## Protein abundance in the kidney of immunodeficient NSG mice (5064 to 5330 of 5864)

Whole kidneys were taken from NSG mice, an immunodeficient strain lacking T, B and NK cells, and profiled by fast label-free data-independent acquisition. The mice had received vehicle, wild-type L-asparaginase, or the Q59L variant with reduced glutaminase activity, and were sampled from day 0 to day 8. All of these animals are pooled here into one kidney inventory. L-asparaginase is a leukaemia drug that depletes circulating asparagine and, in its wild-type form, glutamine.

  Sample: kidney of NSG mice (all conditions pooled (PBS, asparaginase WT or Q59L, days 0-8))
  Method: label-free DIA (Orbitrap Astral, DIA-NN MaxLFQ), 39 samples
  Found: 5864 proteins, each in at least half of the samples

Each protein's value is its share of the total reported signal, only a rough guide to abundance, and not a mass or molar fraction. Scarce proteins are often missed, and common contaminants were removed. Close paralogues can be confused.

| rank | symbol | name | abundance (ppm) | detected in |
| --- | --- | --- | --- | --- |
| 5064 | Dlg3 | Disks large homolog 3 | 9.3 | 26/39 |
| 5065 | Rap1gap2 | Rap1 GTPase-activating protein 2 | 9.3 | 35/39 |
| 5066 | Rapgef4 | Rap guanine nucleotide exchange factor 4 | 9.3 | 25/39 |
| 5067 | Nelfcd | Negative elongation factor D | 9.3 | 20/39 |
| 5068 | Csf1r | Macrophage colony-stimulating factor 1 receptor | 9.3 | 32/39 |
| 5069 | Mta1 | Metastasis-associated protein MTA1 | 9.3 | 27/39 |
| 5070 | Swi5 | DNA repair protein SWI5 homolog | 9.3 | 37/39 |
| 5071 | Ncor2 | Nuclear receptor corepressor 2 | 9.3 | 30/39 |
| 5072 | Dvl2 | Segment polarity protein dishevelled homolog DVL-2 | 9.3 | 33/39 |
| 5073 | Wdr6 | tRNA (34-2'-O)-methyltransferase regulator WDR6 | 9.3 | 28/39 |
| 5074 | Foxk1 | Forkhead box protein K1 | 9.2 | 26/39 |
| 5075 | Hsd17b7 | 3-keto-steroid reductase/17-beta-hydroxysteroid dehydrogenase 7 | 9.2 | 32/39 |
| 5076 | Bet1 | BET1 homolog | 9.2 | 23/39 |
| 5077 | Lyar | Cell growth-regulating nucleolar protein | 9.2 | 39/39 |
| 5078 | Yju2 | Splicing factor YJU2 | 9.2 | 33/39 |
| 5079 | Kirrel1 | Kin of IRRE-like protein 1 | 9.2 | 30/39 |
| 5080 | Bcar3 | Breast cancer anti-estrogen resistance protein 3 homolog | 9.2 | 31/39 |
| 5081 | Zswim8 | Zinc finger SWIM domain-containing protein 8 | 9.2 | 25/39 |
| 5082 | Svip | Small VCP/p97-interacting protein | 9.2 | 37/39 |
| 5083 | Pex16 | Peroxisomal membrane protein PEX16 | 9.2 | 34/39 |
| 5084 | Itgb6 | Integrin beta-6 | 9.2 | 32/39 |
| 5085 | Urah | 5-hydroxyisourate hydrolase | 9.2 | 28/39 |
| 5086 | Gk5 | Glycerol kinase 5 | 9.2 | 21/39 |
| 5087 | Mcm7 | DNA replication licensing factor MCM7 | 9.2 | 30/39 |
| 5088 | Dhrs13 | Dehydrogenase/reductase SDR family member 13 | 9.2 | 32/39 |
| 5089 | Habp4 | Intracellular hyaluronan-binding protein 4 | 9.2 | 36/39 |
| 5090 | Epm2aip1 | EPM2A-interacting protein 1 | 9.2 | 30/39 |
| 5091 | Vmp1 | Vacuole membrane protein 1 | 9.2 | 30/39 |
| 5092 | St6galnac2 | Alpha-N-acetylgalactosaminide alpha-2,6-sialyltransferase 2 | 9.1 | 26/39 |
| 5093 | Tsen54 | tRNA-splicing endonuclease subunit Sen54 | 9.1 | 30/39 |
| 5094 | Ctdspl | CTD small phosphatase-like protein | 9.1 | 29/39 |
| 5095 | Pxmp4 | Peroxisomal membrane protein 4 | 9.1 | 30/39 |
| 5096 | Dennd1b | DENN domain-containing protein 1B | 9.1 | 28/39 |
| 5097 | Anapc5 | Anaphase-promoting complex subunit 5 | 9.1 | 30/39 |
| 5098 | Nek3 | Serine/threonine-protein kinase Nek3 | 9.1 | 33/39 |
| 5099 | Irs2 | Insulin receptor substrate 2 | 9.1 | 34/39 |
| 5100 | B3gat3 | Galactosylgalactosylxylosylprotein 3-beta-glucuronosyltransferase 3 | 9.1 | 30/39 |
| 5101 | Slc26a4 | Pendrin | 9 | 30/39 |
| 5102 | Btnl9 | Butyrophilin-like protein 9 | 9 | 26/39 |
| 5103 | Rab43 | Ras-related protein Rab-43 | 9 | 30/39 |
| 5104 | Dusp22 | Dual specificity protein phosphatase 22 | 9 | 31/39 |
| 5105 | Anapc1 | Anaphase-promoting complex subunit 1 | 9 | 34/39 |
| 5106 | Cd300lg | CMRF35-like molecule 9 | 9 | 31/39 |
| 5107 | Mycbp2 | E3 ubiquitin-protein ligase MYCBP2 | 9 | 28/39 |
| 5108 | Pofut2 | GDP-fucose protein O-fucosyltransferase 2 | 9 | 24/39 |
| 5109 | Kif3a | Kinesin-like protein KIF3A | 8.9 | 29/39 |
| 5110 | Aven | Cell death regulator Aven | 8.9 | 34/39 |
| 5111 | Kif1b | Kinesin-like protein KIF1B | 8.9 | 31/39 |
| 5112 | Heatr1 | HEAT repeat-containing protein 1 | 8.9 | 22/39 |
| 5113 | Smpd4 | Sphingomyelin phosphodiesterase 4 | 8.9 | 31/39 |
| 5114 | Gtf2f2 | General transcription factor IIF subunit 2 | 8.9 | 27/39 |
| 5115 | Slc12a6 | Solute carrier family 12 member 6 | 8.9 | 36/39 |
| 5116 | Ctdsp1 | Carboxy-terminal domain RNA polymerase II polypeptide A small phosphatase 1 | 8.9 | 27/39 |
| 5117 | Smg6 | Telomerase-binding protein EST1A | 8.9 | 29/39 |
| 5118 | Hs6st1 | Heparan-sulfate 6-O-sulfotransferase 1 | 8.9 | 31/39 |
| 5119 | Zbtb7a | Zinc finger and BTB domain-containing protein 7A | 8.9 | 33/39 |
| 5120 | Ift140 | Intraflagellar transport protein 140 homolog | 8.9 | 28/39 |
| 5121 | Mgrn1 | E3 ubiquitin-protein ligase MGRN1 | 8.9 | 24/39 |
| 5122 | Wdfy2 | WD repeat and FYVE domain-containing protein 2 | 8.8 | 25/39 |
| 5123 | Spen | Msx2-interacting protein | 8.8 | 34/39 |
| 5124 | Pdcd11 | Protein RRP5 homolog | 8.8 | 34/39 |
| 5125 | Mast4 | Microtubule-associated serine/threonine-protein kinase 4 | 8.8 | 31/39 |
| 5126 | Nt5dc3 | 5'-nucleotidase domain-containing protein 3 | 8.8 | 26/39 |
| 5127 | Lxn | Latexin | 8.8 | 26/39 |
| 5128 | Ints1 | Integrator complex subunit 1 | 8.8 | 26/39 |
| 5129 | Hdac5 | Histone deacetylase 5 | 8.8 | 23/39 |
| 5130 | Rps6kb2 | Ribosomal protein S6 kinase beta-2 | 8.8 | 24/39 |
| 5131 | Tbc1d22b | TBC1 domain family, member 22B | 8.8 | 32/39 |
| 5132 | Fibp | Acidic fibroblast growth factor intracellular-binding protein | 8.8 | 27/39 |
| 5133 | Ncoa1 | Nuclear receptor coactivator 1 | 8.8 | 32/39 |
| 5134 | Ubxn6 | UBX domain-containing protein 6 | 8.7 | 30/39 |
| 5135 | Trmt1 | tRNA (guanine(26)-N(2))-dimethyltransferase | 8.7 | 31/39 |
| 5136 | Egflam | Pikachurin | 8.7 | 31/39 |
| 5137 | Ubl3 | Ubiquitin-like protein 3 | 8.7 | 27/39 |
| 5138 | Parl | Presenilin-associated rhomboid-like protein, mitochondrial | 8.7 | 23/39 |
| 5139 | Insl3 | Insulin-like 3 | 8.6 | 27/39 |
| 5140 | Cyp4f17 | Cytochrome P450, family 4, subfamily f, polypeptide 17 | 8.6 | 24/39 |
| 5141 | Map3k7 | Mitogen-activated protein kinase kinase kinase 7 | 8.6 | 27/39 |
| 5142 | Jak1 | Tyrosine-protein kinase JAK1 | 8.6 | 27/39 |
| 5143 | Sema4a | Semaphorin-4A | 8.6 | 21/39 |
| 5144 | Ralgapa2 | Ral GTPase-activating protein subunit alpha-2 | 8.6 | 31/39 |
| 5145 | Rarres2 | Retinoic acid receptor responder protein 2 | 8.6 | 27/39 |
| 5146 | Itpr2 | Inositol 1,4,5-trisphosphate-gated calcium channel ITPR2 | 8.6 | 26/39 |
| 5147 | Gtf3c3 | General transcription factor IIIC, polypeptide 3 | 8.6 | 24/39 |
| 5148 | Selenbp2 | Selenium-binding protein 2 | 8.6 | 21/39 |
| 5149 | Mettl16 | RNA N(6)-adenosine-methyltransferase METTL16 | 8.6 | 31/39 |
| 5150 | Smarcd1 | SWI/SNF-related matrix-associated actin-dependent regulator of chromatin subfamily D member 1 | 8.6 | 31/39 |
| 5151 | Lysmd1 | LysM and putative peptidoglycan-binding domain-containing protein 1 | 8.6 | 27/39 |
| 5152 | Bag4 | BAG family molecular chaperone regulator 4 | 8.6 | 21/39 |
| 5153 | Nat9 | Alpha/beta-tubulin-N-acetyltransferase 9 | 8.5 | 29/39 |
| 5154 | Sgtb | Small glutamine-rich tetratricopeptide repeat-containing protein beta | 8.5 | 29/39 |
| 5155 | Mbnl2 | Muscleblind-like protein 2 | 8.5 | 34/39 |
| 5156 | Nub1 | NEDD8 ultimate buster 1 | 8.5 | 34/39 |
| 5157 | IntS13 | Integrator complex subunit 13 | 8.5 | 32/39 |
| 5158 | Arl15 | ADP-ribosylation factor-like protein 15 | 8.5 | 25/39 |
| 5159 | Npr3 | Atrial natriuretic peptide receptor 3 | 8.5 | 31/39 |
| 5160 | Rpa3 | Replication protein A 14 kDa subunit | 8.5 | 23/39 |
| 5161 | Aebp1 | Adipocyte enhancer-binding protein 1 | 8.5 | 30/39 |
| 5162 | Il16 | Pro-interleukin-16 | 8.5 | 32/39 |
| 5163 | Zfand1 | AN1-type zinc finger protein 1 | 8.5 | 22/39 |
| 5164 | Map4k4 | Mitogen-activated protein kinase kinase kinase kinase 4 | 8.5 | 30/39 |
| 5165 | Polr1a | DNA-directed RNA polymerase I subunit RPA1 | 8.4 | 23/39 |
| 5166 | Sap130 | Histone deacetylase complex subunit SAP130 | 8.4 | 25/39 |
| 5167 | Ldlrap1 | Low density lipoprotein receptor adapter protein 1 | 8.4 | 34/39 |
| 5168 | Mical1 | [F-actin]-monooxygenase MICAL1 | 8.4 | 25/39 |
| 5169 | Sap18 | Histone deacetylase complex subunit SAP18 | 8.4 | 33/39 |
| 5170 | Tcaf2 | TRPM8 channel-associated factor 2 | 8.4 | 28/39 |
| 5171 | Cnot7 | CCR4-NOT transcription complex subunit 7 | 8.3 | 30/39 |
| 5172 | Prpf39 | Pre-mRNA-processing factor 39 | 8.3 | 25/39 |
| 5173 | Trmt1l | tRNA (guanine(27)-N(2))-dimethyltransferase | 8.3 | 37/39 |
| 5174 | Itga8 | Integrin alpha-8 | 8.3 | 25/39 |
| 5175 | Smad5 | Mothers against decapentaplegic homolog 5 | 8.3 | 32/39 |
| 5176 | Gramd4 | GRAM domain-containing protein 4 | 8.3 | 35/39 |
| 5177 | Zyg11b | Protein zyg-11 homolog B | 8.3 | 25/39 |
| 5178 | Epcam | Epithelial cell adhesion molecule | 8.3 | 23/39 |
| 5179 | Vrk1 | Serine/threonine-protein kinase VRK1 | 8.3 | 24/39 |
| 5180 | Bloc1s6 | Biogenesis of lysosome-related organelles complex 1 subunit 6 | 8.3 | 32/39 |
| 5181 | Rpl7l1 | Large ribosomal subunit protein uL30-like 1 | 8.3 | 33/39 |
| 5182 | Fbxo3 | F-box only protein 3 | 8.3 | 24/39 |
| 5183 | Ctif | CBP80/20-dependent translation initiation factor | 8.3 | 29/39 |
| 5184 | Selenoh | Selenoprotein H | 8.3 | 32/39 |
| 5185 | Pir | Pirin | 8.3 | 22/39 |
| 5186 | Cuedc1 | CUE domain-containing protein 1 | 8.3 | 29/39 |
| 5187 | Zftraf1 | Zinc finger TRAF-type-containing protein 1 | 8.3 | 37/39 |
| 5188 | Pten | Phosphatidylinositol 3,4,5-trisphosphate 3-phosphatase and dual-specificity protein phosphatase PTEN | 8.3 | 27/39 |
| 5189 | Kif1a | Kinesin-like protein KIF1A | 8.3 | 21/39 |
| 5190 | Tmem176a | Transmembrane protein 176A | 8.3 | 35/39 |
| 5191 | Rab12 | Ras-related protein Rab-12 | 8.2 | 21/39 |
| 5192 | Rgl1 | Ral guanine nucleotide dissociation stimulator-like 1 | 8.2 | 28/39 |
| 5193 | Carnmt1 | Carnosine N-methyltransferase | 8.2 | 27/39 |
| 5194 | Inpp5d | Phosphatidylinositol 3,4,5-trisphosphate 5-phosphatase 1 | 8.2 | 23/39 |
| 5195 | Ghr | Growth hormone receptor | 8.2 | 24/39 |
| 5196 | Capn7 | Calpain-7 | 8.2 | 30/39 |
| 5197 | Ptgis | Prostacyclin synthase | 8.2 | 26/39 |
| 5198 | Kin | DNA/RNA-binding protein KIN17 | 8.2 | 34/39 |
| 5199 | Rfc2 | Replication factor C subunit 2 | 8.1 | 25/39 |
| 5200 | Mul1 | Mitochondrial ubiquitin ligase activator of NFKB 1 | 8.1 | 25/39 |
| 5201 | Man1a2 | Mannosyl-oligosaccharide 1,2-alpha-mannosidase IB | 8.1 | 23/39 |
| 5202 | Pbrm1 | Protein polybromo-1 | 8.1 | 22/39 |
| 5203 | Cd34 | Hematopoietic progenitor cell antigen CD34 | 8.1 | 25/39 |
| 5204 | Mapk8ip3 | C-Jun-amino-terminal kinase-interacting protein 3 | 8.1 | 25/39 |
| 5205 | Nsd3 | Histone-lysine N-methyltransferase NSD3 | 8.1 | 28/39 |
| 5206 | Pom121 | Nuclear envelope pore membrane protein POM 121 | 8.1 | 30/39 |
| 5207 | Mrps18c | Small ribosomal subunit protein bS18m | 8.1 | 22/39 |
| 5208 | Mcmbp | Mini-chromosome maintenance complex-binding protein | 8.1 | 26/39 |
| 5209 | Sharpin | Sharpin | 8.1 | 28/39 |
| 5210 | Ctcf | Transcriptional repressor CTCF | 8.1 | 25/39 |
| 5211 | Tbl1xr1 | F-box-like/WD repeat-containing protein TBL1XR1 | 8 | 35/39 |
| 5212 | Pou2f1 | POU domain, class 2, transcription factor 1 | 8 | 22/39 |
| 5213 | Ptpn21 | Tyrosine-protein phosphatase non-receptor type 21 | 8 | 30/39 |
| 5214 | C1galt1c1 | C1GALT1-specific chaperone 1 | 8 | 30/39 |
| 5215 | Gemin6 | Gem-associated protein 6 | 8 | 37/39 |
| 5216 | Mettl3 | N(6)-adenosine-methyltransferase catalytic subunit METTL3 | 8 | 32/39 |
| 5217 | Mfge8 | Lactadherin | 8 | 21/39 |
| 5218 | Virma | Protein virilizer homolog | 8 | 25/39 |
| 5219 | Alg3 | Dol-P-Man:Man(5)GlcNAc(2)-PP-Dol alpha-1,3-mannosyltransferase | 8 | 30/39 |
| 5220 | Col6a5 | Collagen alpha-5(VI) chain | 8 | 20/39 |
| 5221 | Fli1 | Friend leukemia integration 1 transcription factor | 8 | 20/39 |
| 5222 | Pex26 | Peroxisome assembly protein 26 | 8 | 28/39 |
| 5223 | Ptpn9 | Tyrosine-protein phosphatase non-receptor type 9 | 8 | 31/39 |
| 5224 | Pald1 | Paladin | 8 | 23/39 |
| 5225 | Crybg1 | Crystallin beta-gamma domain containing 1 | 8 | 38/39 |
| 5226 | Dgkg | Diacylglycerol kinase gamma | 8 | 28/39 |
| 5227 | Ngdn | Neuroguidin | 8 | 26/39 |
| 5228 | Ahsa2 | Activator of 90 kDa heat shock protein ATPase homolog 2 | 8 | 33/39 |
| 5229 | Ip6k1 | Inositol hexakisphosphate kinase 1 | 7.9 | 21/39 |
| 5230 | Mcf2l | Guanine nucleotide exchange factor DBS | 7.9 | 29/39 |
| 5231 | Ccdc141 | Coiled-coil domain-containing protein 141 | 7.9 | 28/39 |
| 5232 | Mettl14 | N(6)-adenosine-methyltransferase non-catalytic subunit METTL14 | 7.9 | 22/39 |
| 5233 | H2-T3 | H-2 class I histocompatibility antigen, TLA(B) alpha chain | 7.9 | 28/39 |
| 5234 | Rdh11 | Retinol dehydrogenase 11 | 7.9 | 22/39 |
| 5235 | Pogz | Pogo transposable element with ZNF domain | 7.9 | 27/39 |
| 5236 | Pard3b | Partitioning defective 3 homolog B | 7.8 | 35/39 |
| 5237 | Dph5 | Diphthine methyl ester synthase | 7.8 | 27/39 |
| 5238 | Kdr | Vascular endothelial growth factor receptor 2 | 7.8 | 25/39 |
| 5239 | Gstm4 | Glutathione S-transferase Mu 4 | 7.8 | 28/39 |
| 5240 | Gvin1 | Interferon-induced very large GTPase 1 | 7.8 | 22/39 |
| 5241 | Lyrm9 | LYR motif-containing protein 9 | 7.8 | 31/39 |
| 5242 | Adar | Double-stranded RNA-specific adenosine deaminase | 7.8 | 27/39 |
| 5243 | Tor1b | Torsin-1B | 7.8 | 28/39 |
| 5244 | Cd74 | H-2 class II histocompatibility antigen gamma chain | 7.8 | 23/39 |
| 5245 | Cog5 | Conserved oligomeric Golgi complex subunit 5 | 7.8 | 26/39 |
| 5246 | Sh3bp5 | SH3 domain-binding protein 5 | 7.8 | 31/39 |
| 5247 | Rgs3 | Regulator of G-protein signaling 3 | 7.8 | 24/39 |
| 5248 | Mb21d2 | Nucleotidyltransferase MB21D2 | 7.8 | 29/39 |
| 5249 | Pla2g4a | Cytosolic phospholipase A2 | 7.7 | 23/39 |
| 5250 | Ddx47 | Probable ATP-dependent RNA helicase DDX47 | 7.7 | 23/39 |
| 5251 | S100a13 | Protein S100-A13 | 7.7 | 30/39 |
| 5252 | Herc1 | HECT-type E3 ubiquitin transferase | 7.7 | 24/39 |
| 5253 | Phrf1 | PHD and RING finger domain-containing protein 1 | 7.7 | 32/39 |
| 5254 | Carm1 | Histone-arginine methyltransferase CARM1 | 7.7 | 22/39 |
| 5255 | Xaf1 | XIAP-associated factor 1 | 7.7 | 28/39 |
| 5256 | Uevld | Ubiquitin-conjugating enzyme E2 variant 3 | 7.7 | 26/39 |
| 5257 | Glcci1 | Glucocorticoid-induced transcript 1 protein | 7.7 | 22/39 |
| 5258 | Nedd1 | Protein NEDD1 | 7.7 | 36/39 |
| 5259 | Pold2 | DNA polymerase delta subunit 2 | 7.7 | 29/39 |
| 5260 | Rab11fip4 | Rab11 family-interacting protein 4 | 7.7 | 28/39 |
| 5261 | Pax8 | Paired box protein Pax-8 | 7.7 | 26/39 |
| 5262 | Srcap | Snf2-related CREBBP activator protein | 7.7 | 25/39 |
| 5263 | Hecw2 | E3 ubiquitin-protein ligase HECW2 | 7.7 | 25/39 |
| 5264 | Ptbp2 | Polypyrimidine tract-binding protein 2 | 7.7 | 28/39 |
| 5265 | Cops7b | COP9 signalosome complex subunit 7b | 7.7 | 29/39 |
| 5266 | Nr2f2 | COUP transcription factor 2 | 7.6 | 24/39 |
| 5267 | Lbh | Protein LBH | 7.6 | 28/39 |
| 5268 | Sh3d19 | SH3 domain-containing protein 19 | 7.6 | 29/39 |
| 5269 | Sumf1 | Formylglycine-generating enzyme | 7.6 | 32/39 |
| 5270 | Gab2 | GRB2-associated-binding protein 2 | 7.6 | 29/39 |
| 5271 | Tmppe | Transmembrane protein with metallophosphoesterase domain | 7.6 | 24/39 |
| 5272 | Arrdc1 | Arrestin domain-containing protein 1 | 7.6 | 32/39 |
| 5273 | Tnrc6a | Trinucleotide repeat-containing gene 6A protein | 7.6 | 32/39 |
| 5274 | Kctd12b | Potassium channel tetramerisation domain containing 12b | 7.6 | 22/39 |
| 5275 | Cd14 | Monocyte differentiation antigen CD14 | 7.6 | 26/39 |
| 5276 | Exd2 | Exonuclease 3'-5' domain-containing protein 2 | 7.6 | 34/39 |
| 5277 | Elmo1 | Engulfment and cell motility protein 1 | 7.5 | 30/39 |
| 5278 | Wwox | WW domain-containing oxidoreductase | 7.5 | 29/39 |
| 5279 | Slc25a23 | Mitochondrial adenyl nucleotide antiporter SLC25A23 | 7.5 | 26/39 |
| 5280 | Lrp4 | Low-density lipoprotein receptor-related protein 4 | 7.5 | 24/39 |
| 5281 | Adck5 | Uncharacterized aarF domain-containing protein kinase 5 | 7.5 | 26/39 |
| 5282 | Pam | Peptidyl-glycine alpha-amidating monooxygenase | 7.5 | 27/39 |
| 5283 | Hpn | Serine protease hepsin | 7.5 | 26/39 |
| 5284 | Rbm19 | Probable RNA-binding protein 19 | 7.5 | 33/39 |
| 5285 | Cdc23 | Cell division cycle protein 23 homolog | 7.5 | 27/39 |
| 5286 | Micall2 | MICAL-like protein 2 | 7.5 | 31/39 |
| 5287 | Ikbkb | Inhibitor of nuclear factor kappa-B kinase subunit beta | 7.5 | 24/39 |
| 5288 | Rpusd4 | Pseudouridylate synthase RPUSD4, mitochondrial | 7.4 | 28/39 |
| 5289 | Eed | Polycomb protein EED | 7.4 | 29/39 |
| 5290 | Abcc10 | ATP-binding cassette sub-family C member 10 | 7.4 | 26/39 |
| 5291 | Abcb6 | ATP-binding cassette sub-family B member 6 | 7.4 | 28/39 |
| 5292 | Rem1 | GTP-binding protein REM 1 | 7.4 | 29/39 |
| 5293 | Lrsam1 | E3 ubiquitin-protein ligase LRSAM1 | 7.4 | 25/39 |
| 5294 | Map3k20 | Mitogen-activated protein kinase kinase kinase 20 | 7.4 | 26/39 |
| 5295 | Nop16 | Nucleolar protein 16 | 7.4 | 25/39 |
| 5296 | Btaf1 | B-TFIID TATA-box binding protein associated factor 1 | 7.4 | 28/39 |
| 5297 | Sbf2 | Myotubularin-related protein 13 | 7.4 | 26/39 |
| 5298 | Znf185 | Zinc finger protein 185 | 7.4 | 31/39 |
| 5299 | Ubr2 | E3 ubiquitin-protein ligase UBR2 | 7.4 | 28/39 |
| 5300 | Ptar1 | Protein prenyltransferase alpha subunit repeat containing 1 | 7.3 | 27/39 |
| 5301 | Nvl | Nuclear valosin-containing protein-like | 7.3 | 30/39 |
| 5302 | Tmem63b | Mechanosensitive cation channel TMEM63B | 7.3 | 21/39 |
| 5303 | Napepld | N-acyl-phosphatidylethanolamine-hydrolyzing phospholipase D | 7.3 | 22/39 |
| 5304 | Patl1 | Protein PAT1 homolog 1 | 7.3 | 25/39 |
| 5305 | Tppp3 | Tubulin polymerization-promoting protein family member 3 | 7.3 | 26/39 |
| 5306 | Rnase4 | Ribonuclease 4 | 7.3 | 20/39 |
| 5307 | Chtop | Chromatin target of PRMT1 protein | 7.3 | 28/39 |
| 5308 | Taf11 | Transcription initiation factor TFIID subunit 11 | 7.3 | 36/39 |
| 5309 | Ermp1 | Endoplasmic reticulum metallopeptidase 1 | 7.3 | 25/39 |
| 5310 | Tfeb | Transcription factor EB | 7.3 | 26/39 |
| 5311 | Nosip | Nitric oxide synthase-interacting protein | 7.3 | 30/39 |
| 5312 | Zdhhc13 | Palmitoyltransferase ZDHHC13 | 7.3 | 20/39 |
| 5313 | Camsap1 | Calmodulin-regulated spectrin-associated protein 1 | 7.3 | 27/39 |
| 5314 | Ces2b | Carboxylic ester hydrolase | 7.3 | 24/39 |
| 5315 | Eloa | Elongin-A | 7.2 | 30/39 |
| 5316 | Rfesd | Rieske domain-containing protein | 7.2 | 29/39 |
| 5317 | Utp14a | U3 small nucleolar RNA-associated protein 14 homolog A | 7.2 | 35/39 |
| 5318 | Pde8a | High affinity cAMP-specific and IBMX-insensitive 3',5'-cyclic phosphodiesterase 8A | 7.2 | 29/39 |
| 5319 | Myd88 | Myeloid differentiation primary response protein MyD88 | 7.2 | 28/39 |
| 5320 | Rpap1 | RNA polymerase II-associated protein 1 | 7.2 | 31/39 |
| 5321 | Pcsk1n | ProSAAS | 7.2 | 25/39 |
| 5322 | Ftsj3 | pre-rRNA 2'-O-ribose RNA methyltransferase FTSJ3 | 7.2 | 31/39 |
| 5323 | Adgre5 | Adhesion G protein-coupled receptor E5 | 7.2 | 22/39 |
| 5324 | Dhx8 | ATP-dependent RNA helicase DHX8 | 7.2 | 28/39 |
| 5325 | Steep1 | STING ER exit protein | 7.2 | 34/39 |
| 5326 | Abl2 | Tyrosine-protein kinase ABL2 | 7.2 | 25/39 |
| 5327 | Ap4m1 | AP-4 complex subunit mu-1 | 7.2 | 23/39 |
| 5328 | Rft1 | Man(5)GlcNAc(2)-PP-dolichol translocation protein RFT1 | 7.2 | 20/39 |
| 5329 | Taf9b | Transcription initiation factor TFIID subunit 9B | 7.2 | 26/39 |
| 5330 | Ring1 | E3 ubiquitin-protein ligase RING1 | 7.1 | 24/39 |